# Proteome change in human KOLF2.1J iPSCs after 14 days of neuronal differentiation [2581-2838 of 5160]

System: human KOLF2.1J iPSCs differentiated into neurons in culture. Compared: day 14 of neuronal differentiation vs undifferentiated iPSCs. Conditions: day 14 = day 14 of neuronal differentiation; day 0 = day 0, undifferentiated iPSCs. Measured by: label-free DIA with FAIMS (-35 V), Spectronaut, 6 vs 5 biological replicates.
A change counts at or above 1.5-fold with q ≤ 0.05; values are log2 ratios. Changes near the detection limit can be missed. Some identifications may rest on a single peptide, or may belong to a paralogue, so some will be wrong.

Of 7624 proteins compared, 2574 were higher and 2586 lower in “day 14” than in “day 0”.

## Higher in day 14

| Gene name | Description | Log2 ratio | Consistent replicates |
| --- | --- | --- | --- |
| PPOX | Protoporphyrinogen oxidase | +1.7 | 6/6 |
| UBA1 | Ubiquitin-like modifier-activating enzyme 1 | +1.7 | 6/6 |
| DHRS7 | Dehydrogenase/reductase SDR family member 7 | +1.7 | 6/6 |
| CYRIB | CYFIP-related Rac1 interactor B | +1.7 | 6/6 |
| SLC25A12 | Electrogenic aspartate/glutamate antiporter SLC25A12, mitochondrial | +1.7 | 6/6 |
| PRKAG1 | 5'-AMP-activated protein kinase subunit gamma-1 | +1.7 | 6/6 |
| TTC5 | Tetratricopeptide repeat protein 5 | +1.7 | 6/6 |
| NAPG | Gamma-soluble NSF attachment protein | +1.7 | 6/6 |
| GPC6 | Glypican-6 | +1.7 | 6/6 |
| PITPNA | Phosphatidylinositol transfer protein alpha isoform | +1.7 | 6/6 |
| TAB3 | TGF-beta-activated kinase 1 and MAP3K7-binding protein 3 | +1.7 | 6/6 |
| EIPR1 | EARP and GARP complex-interacting protein 1 | +1.7 | 6/6 |
| GLCCI1 | Glucocorticoid-induced transcript 1 protein | +1.7 | 6/6 |
| HRAS | GTPase HRas | +1.7 | 6/6 |
| NF2 | Merlin | +1.7 | 6/6 |
| TPPP | Tubulin polymerization-promoting protein | +1.7 | 6/6 |
| ZFYVE1 | Zinc finger FYVE domain-containing protein 1 | +1.7 | 6/6 |
| QPRT | Nicotinate-nucleotide pyrophosphorylase [carboxylating] | +1.7 | 6/6 |
| CLSTN1 | Calsyntenin-1 | +1.7 | 6/6 |
| NUDT6 | Nucleoside diphosphate-linked moiety X motif 6 | +1.7 | 5/5 |
| PCDH8 | Protocadherin-8 | +1.7 | 6/6 |
| MOB2 | MOB kinase activator 2 | +1.7 | 6/6 |
| CDH1 | Cadherin-1 | +1.7 | 3/3 |
| CSNK1G2 | Casein kinase I isoform gamma-2 | +1.7 | 6/6 |
| RAB4A | Ras-related protein Rab-4A | +1.7 | 6/6 |
| CD151 | CD151 antigen | +1.7 | 6/6 |
| TUSC3 | Dolichyl-diphosphooligosaccharide--protein glycosyltransferase subunit TUSC3 | +1.7 | 6/6 |
| SEMA7A | Semaphorin-7A | +1.7 | 6/6 |
| B3GAT3 | Galactosylgalactosylxylosylprotein 3-beta-glucuronosyltransferase 3 | +1.7 | 6/6 |
| GNB2 | Guanine nucleotide-binding protein G(I)/G(S)/G(T) subunit beta-2 | +1.7 | 6/6 |
| CA4 | Carbonic anhydrase 4 | +1.7 | 6/6 |
| ARHGAP35 | Rho GTPase-activating protein 35 | +1.7 | 6/6 |
| LIPT2 | Octanoyl-[acyl-carrier-protein]:protein N-octanoyltransferase LIPT2, mitochondrial | +1.7 | 6/6 |
| NBEA | Neurobeachin | +1.7 | 6/6 |
| TBCK | TBC domain-containing protein kinase-like protein | +1.7 | 6/6 |
| TUBA4A | Tubulin alpha-4A chain | +1.7 | 6/6 |
| PFKM | ATP-dependent 6-phosphofructokinase, muscle type | +1.7 | 6/6 |
| RDH13 | Retinol dehydrogenase 13 | +1.7 | 6/6 |
| INPP4A | Inositol polyphosphate-4-phosphatase type I A | +1.7 | 6/6 |
| PPIP5K2 | Inositol hexakisphosphate and diphosphoinositol-pentakisphosphate kinase 2 | +1.7 | 6/6 |
| SLC41A3 | Solute carrier family 41 member 3 | +1.7 | 6/6 |
| TGFBR1 | TGF-beta receptor type-1 | +1.7 | 6/6 |
| USP22 | Ubiquitin carboxyl-terminal hydrolase 22 | +1.7 | 6/6 |
| TBCEL | Tubulin-specific chaperone cofactor E-like protein | +1.7 | 6/6 |
| OBSCN | Obscurin | +1.7 | 6/6 |
| CHST8 | Carbohydrate sulfotransferase 8 | +1.7 | 6/6 |
| PEBP1 | Phosphatidylethanolamine-binding protein 1 | +1.7 | 6/6 |
| PDCD11 | Protein RRP5 homolog | +1.7 | 6/6 |
| POU3F2 | POU domain, class 3, transcription factor 2 | +1.7 | 6/6 |
| CMAS | N-acylneuraminate cytidylyltransferase | +1.7 | 6/6 |
| SMAP2 | Stromal membrane-associated protein 2 | +1.7 | 6/6 |
| NDUFV2 | NADH dehydrogenase [ubiquinone] flavoprotein 2, mitochondrial | +1.7 | 6/6 |
| DOP1B | Protein DOP1B | +1.7 | 6/6 |
| GPAM | Glycerol-3-phosphate acyltransferase 1, mitochondrial | +1.7 | 5/5 |
| RABGGTA | Geranylgeranyl transferase type-2 subunit alpha | +1.7 | 6/6 |
| MPRIP | Myosin phosphatase Rho-interacting protein | +1.7 | 6/6 |
| SULT1A3/SULT1A4 | Sulfotransferase 1A3 | +1.7 | 3/3 |
| TMEM11 | Transmembrane protein 11, mitochondrial | +1.7 | 6/6 |
| PAFAH1B1 | Platelet-activating factor acetylhydrolase IB subunit beta | +1.7 | 6/6 |
| ANKMY2 | Ankyrin repeat and MYND domain-containing protein 2 | +1.7 | 6/6 |
| RHBDD2 | Rhomboid domain-containing protein 2 | +1.7 | 6/6 |
| ZNF250 | Zinc finger protein 250 | +1.7 | 6/6 |
| HARS2 | Histidine--tRNA ligase, mitochondrial | +1.7 | 6/6 |
| ZC3HAV1L | Zinc finger CCCH-type antiviral protein 1-like | +1.7 | 6/6 |
| NDUFAF3 | NADH dehydrogenase [ubiquinone] 1 alpha subcomplex assembly factor 3 | +1.7 | 6/6 |
| FBXW8 | F-box/WD repeat-containing protein 8 | +1.7 | 6/6 |
| MICAL3 | [F-actin]-monooxygenase MICAL3 | +1.6 | 6/6 |
| PDLIM3 | PDZ and LIM domain protein 3 | +1.6 | 6/6 |
| RAP2C | Ras-related protein Rap-2c | +1.6 | 6/6 |
| TAOK1 | Serine/threonine-protein kinase TAO1 | +1.6 | 6/6 |
| APBA2 | Amyloid-beta A4 precursor protein-binding family A member 2 | +1.6 | 6/6 |
| NCALD | Neurocalcin-delta | +1.6 | 6/6 |
| ETHE1 | Persulfide dioxygenase ETHE1, mitochondrial | +1.6 | 6/6 |
| GGT7 | Glutathione hydrolase 7 | +1.6 | 6/6 |
| PIP4P1 | Type 1 phosphatidylinositol 4,5-bisphosphate 4-phosphatase | +1.6 | 6/6 |
| BORCS6 | BLOC-1-related complex subunit 6 | +1.6 | 6/6 |
| STIM1 | Stromal interaction molecule 1 | +1.6 | 6/6 |
| RBM4B | RNA-binding protein 4B | +1.6 | 6/6 |
| MLLT3 | Protein AF-9 | +1.6 | 6/6 |
| JMJD7 | Bifunctional peptidase and (3S)-lysyl hydroxylase JMJD7 | +1.6 | 6/6 |
| ABI2 | Abl interactor 2 | +1.6 | 6/6 |
| KLHL22 | Kelch-like protein 22 | +1.6 | 6/6 |
| KATNB1 | Katanin p80 WD40 repeat-containing subunit B1 | +1.6 | 6/6 |
| CRBN | Protein cereblon | +1.6 | 6/6 |
| DYNC1LI2 | Cytoplasmic dynein 1 light intermediate chain 2 | +1.6 | 6/6 |
| C11orf68 | UPF0696 protein C11orf68 | +1.6 | 6/6 |
| MIEF1 | Mitochondrial dynamics protein MIEF1 | +1.6 | 6/6 |
| NRAS | GTPase NRas | +1.6 | 6/6 |
| PTN | Pleiotrophin | +1.6 | 4/4 |
| DBNL | Drebrin-like protein | +1.6 | 6/6 |
| NDEL1 | Nuclear distribution protein nudE-like 1 | +1.6 | 6/6 |
| ACO2 | Aconitate hydratase, mitochondrial | +1.6 | 6/6 |
| RUNX1T1 | Protein CBFA2T1 | +1.6 | 6/6 |
| TAOK3 | Serine/threonine-protein kinase TAO3 | +1.6 | 6/6 |
| PPP1R7 | Protein phosphatase 1 regulatory subunit 7 | +1.6 | 6/6 |
| GATD1 | Glutamine amidotransferase-like class 1 domain-containing protein 1 | +1.6 | 6/6 |
| LIN7C | Protein lin-7 homolog C | +1.6 | 6/6 |
| VANGL2 | Vang-like protein 2 | +1.6 | 6/6 |
| SLC12A2 | Solute carrier family 12 member 2 | +1.6 | 6/6 |
| PUDP | Pseudouridine-5'-phosphatase | +1.6 | 6/6 |
| AP3M2 | AP-3 complex subunit mu-2 | +1.6 | 6/6 |
| MTCH2 | Mitochondrial carrier homolog 2 | +1.6 | 6/6 |
| PNPO | Pyridoxine-5'-phosphate oxidase | +1.6 | 6/6 |
| SMYD2 | N-lysine methyltransferase SMYD2 | +1.6 | 6/6 |
| DLST | Dihydrolipoyllysine-residue succinyltransferase component of 2-oxoglutarate dehydrogenase complex, mitochondrial | +1.6 | 6/6 |
| KDM1B | Lysine-specific histone demethylase 2 | +1.6 | 6/6 |
| ARB2A | Cotranscriptional regulator ARB2A | +1.6 | 6/6 |
| ALG9 | Alpha-1,2-mannosyltransferase ALG9 | +1.6 | 6/6 |
| PTPN9 | Tyrosine-protein phosphatase non-receptor type 9 | +1.6 | 6/6 |
| ROBO1 | Roundabout homolog 1 | +1.6 | 6/6 |
| NUDT19 | Acyl-coenzyme A diphosphatase NUDT19 | +1.6 | 6/6 |
| CCDC88A | Girdin | +1.6 | 6/6 |
| ABHD13 | Protein ABHD13 | +1.6 | 6/6 |
| APOO | MICOS complex subunit MIC26 | +1.6 | 6/6 |
| IQSEC1 | IQ motif and SEC7 domain-containing protein 1 | +1.6 | 6/6 |
| TUBB4A | Tubulin beta-4A chain | +1.6 | 6/6 |
| PAFAH1B2 | Platelet-activating factor acetylhydrolase IB subunit alpha2 | +1.6 | 6/6 |
| TMCC1 | Transmembrane and coiled-coil domains protein 1 | +1.6 | 6/6 |
| HSPA4L | Heat shock 70 kDa protein 4L | +1.6 | 6/6 |
| MARCHF5 | E3 ubiquitin-protein ligase MARCHF5 | +1.6 | 6/6 |
| CAB39L | Calcium-binding protein 39-like | +1.6 | 6/6 |
| RELB | Transcription factor RelB | +1.6 | 2/2 |
| SORBS1 | Sorbin and SH3 domain-containing protein 1 | +1.6 | 6/6 |
| DPP8 | Dipeptidyl peptidase 8 | +1.6 | 6/6 |
| SIPA1L3 | Signal-induced proliferation-associated 1-like protein 3 | +1.6 | 6/6 |
| KSR1 | Kinase suppressor of Ras 1 | +1.6 | 6/6 |
| DOP1A | Protein DOP1A | +1.6 | 6/6 |
| ZNF664 | Zinc finger protein 664 | +1.6 | 5/5 |
| PIGX | GPI alpha-1,4-mannosyltransferase I, stabilizing subunit | +1.6 | 6/6 |

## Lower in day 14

| Gene | Name | Log2 ratio | Consistent replicates |
| --- | --- | --- | --- |
| ASTE1 | Single-strand DNA endonuclease ASTE1 | -1.5 | 6/6 |
| FRA10AC1 | Protein FRA10AC1 | -1.5 | 3/3 |
| ITPK1 | Inositol-tetrakisphosphate 1-kinase | -1.5 | 6/6 |
| PAPOLG | Poly(A) polymerase gamma | -1.5 | 6/6 |
| NAA50 | N-alpha-acetyltransferase 50 | -1.5 | 6/6 |
| POM121 | Nuclear envelope pore membrane protein POM 121 | -1.5 | 6/6 |
| SECISBP2 | Selenocysteine insertion sequence-binding protein 2 | -1.5 | 6/6 |
| ELP6 | Elongator complex protein 6 | -1.5 | 3/3 |
| MTHFD1L | Monofunctional C1-tetrahydrofolate synthase, mitochondrial | -1.5 | 6/6 |
| ARAF | Serine/threonine-protein kinase A-Raf | -1.5 | 6/6 |
| NR2C1 | Nuclear receptor subfamily 2 group C member 1 | -1.4 | 5/5 |
| FADS2 | Acyl-CoA 6-desaturase | -1.4 | 6/6 |
| ZYX | Zyxin | -1.4 | 6/6 |
| MAGED2 | Melanoma-associated antigen D2 | -1.4 | 6/6 |
| NOP16 | Nucleolar protein 16 | -1.4 | 6/6 |
| TJP1 | Zona occludens protein 1 | -1.4 | 6/6 |
| PPAT | Amidophosphoribosyltransferase | -1.4 | 6/6 |
| RGPD8/RGPD5 | RANBP2-like and GRIP domain-containing protein 8 | -1.4 | 6/6 |
| H3BNC9 | Cytoplasmic polyadenylation element-binding protein 1 | -1.4 | 6/6 |
| RPL31 | Large ribosomal subunit protein eL31 | -1.4 | 6/6 |
| PCDH1 | Protocadherin-1 | -1.4 | 6/6 |
| FBXO3 | F-box only protein 3 | -1.4 | 6/6 |
| EFL1 | Elongation factor-like GTPase 1 | -1.4 | 6/6 |
| KIF13B | Kinesin-like protein KIF13B | -1.4 | 6/6 |
| HUS1 | Checkpoint protein HUS1 | -1.4 | 6/6 |
| DNAJC7 | DnaJ homolog subfamily C member 7 | -1.4 | 6/6 |
| XPO6 | Exportin-6 | -1.4 | 6/6 |
| MAGED1 | Melanoma-associated antigen D1 | -1.4 | 6/6 |
| DCAF1 | DDB1- and CUL4-associated factor 1 | -1.4 | 6/6 |
| TELO2 | Telomere length regulation protein TEL2 homolog | -1.4 | 6/6 |
| MAPKAPK2 | MAP kinase-activated protein kinase 2 | -1.4 | 2/2 |
| UGDH | UDP-glucose 6-dehydrogenase | -1.4 | 6/6 |
| BRD7 | Bromodomain-containing protein 7 | -1.4 | 6/6 |
| POLA1 | DNA polymerase alpha catalytic subunit | -1.4 | 6/6 |
| PDXDC1 | Pyridoxal-dependent decarboxylase domain-containing protein 1 | -1.4 | 6/6 |
| UGP2 | UTP--glucose-1-phosphate uridylyltransferase | -1.4 | 6/6 |
| TTC39C | Tetratricopeptide repeat protein 39C | -1.4 | 6/6 |
| ZNF462 | Zinc finger protein 462 | -1.4 | 6/6 |
| EXOSC7 | Exosome complex component RRP42 | -1.4 | 6/6 |
| YTHDF2 | YTH domain-containing family protein 2 | -1.4 | 6/6 |
| TRABD | TraB domain-containing protein | -1.4 | 5/5 |
| SINHCAF | SIN3-HDAC complex-associated factor | -1.4 | 5/5 |
| CNBP | CCHC-type zinc finger nucleic acid binding protein | -1.4 | 6/6 |
| SASH1 | SAM and SH3 domain-containing protein 1 | -1.4 | 5/5 |
| FBRSL1 | Fibrosin-1-like protein | -1.4 | 3/3 |
| SZT2 | KICSTOR complex protein SZT2 | -1.4 | 6/6 |
| PPWD1 | Peptidylprolyl isomerase domain and WD repeat-containing protein 1 | -1.4 | 6/6 |
| RRN3P2/RRN3 | Putative RRN3-like protein RRN3P2 | -1.4 | 5/5 |
| GCN1 | Stalled ribosome sensor GCN1 | -1.4 | 6/6 |
| MMP15 | Matrix metalloproteinase-15 | -1.4 | 6/6 |
| FAM98A | Protein FAM98A | -1.4 | 6/6 |
| MROH1 | Maestro heat-like repeat-containing protein family member 1 | -1.4 | 6/6 |
| YES1 | Tyrosine-protein kinase Yes | -1.4 | 6/6 |
| USP10 | Ubiquitin carboxyl-terminal hydrolase 10 | -1.4 | 6/6 |
| MIER1 | Mesoderm induction early response protein 1 | -1.4 | 4/4 |
| CD46 | Membrane cofactor protein | -1.4 | 6/6 |
| USP16 | Ubiquitin carboxyl-terminal hydrolase 16 | -1.4 | 6/6 |
| RPL19 | Large ribosomal subunit protein eL19 | -1.4 | 6/6 |
| BOLA3 | BolA-like protein 3 | -1.4 | 4/4 |
| TBC1D15 | TBC1 domain family member 15 | -1.4 | 6/6 |
| NDC1 | Nucleoporin NDC1 | -1.4 | 6/6 |
| SRA1 | Steroid receptor RNA activator 1 | -1.4 | 6/6 |
| METTL17 | Ribosome assembly protein METTL17, mitochondrial | -1.4 | 4/4 |
| ECE1 | Endothelin-converting enzyme 1 | -1.4 | 6/6 |
| CCDC25 | Coiled-coil domain-containing protein 25 | -1.4 | 6/6 |
| PRDX4 | Peroxiredoxin-4 | -1.4 | 6/6 |
| MAP2K3 | Dual specificity mitogen-activated protein kinase kinase 3 | -1.4 | 6/6 |
| INTS6 | Integrator complex subunit 6 | -1.4 | 6/6 |
| IPO5 | Importin-5 | -1.4 | 6/6 |
| NDOR1 | NADPH-dependent diflavin oxidoreductase 1 | -1.4 | 6/6 |
| NUP42 | Nucleoporin NUP42 | -1.4 | 6/6 |
| AFG2A | ATPase family gene 2 protein homolog A | -1.4 | 6/6 |
| UIMC1 | BRCA1-A complex subunit RAP80 | -1.4 | 6/6 |
| GPN1 | GPN-loop GTPase 1 | -1.4 | 6/6 |
| B4GALNT1 | Beta-1,4 N-acetylgalactosaminyltransferase 1 | -1.4 | 6/6 |
| POLR3E | DNA-directed RNA polymerase III subunit RPC5 | -1.4 | 6/6 |
| PPM1G | Protein phosphatase 1G | -1.4 | 6/6 |
| FABP7 | Fatty acid-binding protein, brain | -1.4 | 6/6 |
| SSRP1 | FACT complex subunit SSRP1 | -1.4 | 6/6 |
| SLC46A1 | Proton-coupled folate transporter | -1.4 | 2/2 |
| GPBP1L1 | Vasculin-like protein 1 | -1.4 | 4/4 |
| PABPC1L2A | Polyadenylate-binding protein 1-like 2 | -1.4 | 6/6 |
| DDX24 | ATP-dependent RNA helicase DDX24 | -1.4 | 6/6 |
| EIF4A1 | Eukaryotic initiation factor 4A-I | -1.4 | 6/6 |
| TXNDC5 | Thioredoxin domain-containing protein 5 | -1.4 | 6/6 |
| CC2D1B | Coiled-coil and C2 domain-containing protein 1B | -1.4 | 6/6 |
| MIPEP | Mitochondrial intermediate peptidase | -1.4 | 6/6 |
| STAG2 | Cohesin subunit SA-2 | -1.4 | 6/6 |
| PISD | Phosphatidylserine decarboxylase proenzyme, mitochondrial | -1.4 | 6/6 |
| CFDP1 | Craniofacial development protein 1 | -1.4 | 6/6 |
| EIF2AK2 | Interferon-induced, double-stranded RNA-activated protein kinase | -1.4 | 6/6 |
| SMNDC1 | Survival of motor neuron-related-splicing factor 30 | -1.4 | 6/6 |
| DNAJB12 | DnaJ homolog subfamily B member 12 | -1.4 | 5/5 |
| RPL5 | Large ribosomal subunit protein uL18 | -1.4 | 6/6 |
| SRRM2 | Serine/arginine repetitive matrix protein 2 | -1.4 | 6/6 |
| EIF3E | Eukaryotic translation initiation factor 3 subunit E | -1.4 | 6/6 |
| SHC1 | SHC-transforming protein 1 | -1.4 | 6/6 |
| INO80C | INO80 complex subunit C | -1.4 | 6/6 |
| NSUN5 | 28S rRNA (cytosine-C(5))-methyltransferase | -1.4 | 6/6 |
| CDC40 | Pre-mRNA-processing factor 17 | -1.4 | 6/6 |
| YBX1 | Y-box-binding protein 1 | -1.4 | 6/6 |
| CTDP1 | RNA polymerase II subunit A C-terminal domain phosphatase | -1.4 | 6/6 |
| BCL9 | B-cell CLL/lymphoma 9 protein | -1.4 | 3/3 |
| MED12L | Mediator of RNA polymerase II transcription subunit 12-like protein | -1.4 | 3/3 |
| RPS19BP1 | Active regulator of SIRT1 | -1.4 | 6/6 |
| ZBTB40 | Zinc finger and BTB domain-containing protein 40 | -1.4 | 5/5 |
| CRIM1 | Cysteine-rich motor neuron 1 protein | -1.4 | 6/6 |
| CNNM3 | Metal transporter CNNM3 | -1.4 | 6/6 |
| EIF3C | Eukaryotic translation initiation factor 3 subunit C | -1.4 | 6/6 |
| STXBP3 | Syntaxin-binding protein 3 | -1.4 | 6/6 |
| TBRG4 | FAST kinase domain-containing protein 4 | -1.4 | 6/6 |
| QSOX2 | Sulfhydryl oxidase 2 | -1.4 | 6/6 |
| TRMT61A | tRNA (adenine(58)-N(1))-methyltransferase catalytic subunit TRMT61A | -1.4 | 6/6 |
| PIGU | GPI-anchor transamidase component PIGU | -1.4 | 6/6 |
| GSN | Gelsolin | -1.4 | 6/6 |
| WBP4 | WW domain-binding protein 4 | -1.4 | 6/6 |
| INTS11 | Integrator complex subunit 11 | -1.4 | 6/6 |
| ZNF219 | Zinc finger protein 219 | -1.4 | 6/6 |
| DGCR8 | Microprocessor complex subunit DGCR8 | -1.4 | 6/6 |
| UBAC2 | Ubiquitin-associated domain-containing protein 2 | -1.4 | 6/6 |
| POFUT2 | GDP-fucose protein O-fucosyltransferase 2 | -1.4 | 6/6 |
| ADSS2 | Adenylosuccinate synthetase isozyme 2 | -1.4 | 6/6 |
| RSU1 | Ras suppressor protein 1 | -1.4 | 6/6 |
| MED14 | Mediator of RNA polymerase II transcription subunit 14 | -1.4 | 6/6 |
| FAM76A | Protein FAM76A | -1.4 | 4/4 |
| GOLGA5 | Golgin subfamily A member 5 | -1.4 | 6/6 |
| ZFC3H1 | Zinc finger C3H1 domain-containing protein | -1.4 | 4/4 |
| DDX3Y | ATP-dependent RNA helicase DDX3Y | -1.4 | 6/6 |
| RBBP4 | Histone-binding protein RBBP4 | -1.3 | 6/6 |